**PE P-40:2**

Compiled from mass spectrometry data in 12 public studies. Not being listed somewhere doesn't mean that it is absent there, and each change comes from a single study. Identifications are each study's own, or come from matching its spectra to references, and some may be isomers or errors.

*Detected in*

• blood plasma (Homo sapiens) | 2 studies
• sciatic nerve (Mus musculus) | 2 studies
• kidney (Mus musculus) | 2 studies
• blood serum (Homo sapiens) | 1 study
• GSC 8-11 cells (Homo sapiens) | 1 study
• 22Rv1 cells (Homo sapiens) | 1 study
• umbilical cord blood plasma (Homo sapiens) | 1 study
• cord blood plasma (Homo sapiens) | 1 study
• frontal cortex (Homo sapiens) | 1 study
• retina (Mus musculus) | 1 study
• blood plasma (Mus musculus) | 1 study
• cerebral cortex (Mus musculus) | 1 study
• distal colon (Rattus norvegicus) | 1 study
• colon (Rattus norvegicus) | 1 study
• intestinal neoplasm (Rattus norvegicus) | 1 study

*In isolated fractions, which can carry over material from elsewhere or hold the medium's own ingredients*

• frontal cortex, extracellular vesicles (Homo sapiens) | 1 study